DUF500 and SH3 domain-containing protein (NCU03888) in Neurospora crassa

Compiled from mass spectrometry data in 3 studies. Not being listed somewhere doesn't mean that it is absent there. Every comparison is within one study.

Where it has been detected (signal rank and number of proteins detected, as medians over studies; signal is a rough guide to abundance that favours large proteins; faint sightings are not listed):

conidia | #1200 of 3600 (1 study)
cultured cells | #1400 of 3200 (2 studies, 1300 to 1400)
mycelium | #1600 of 3600 (1 study)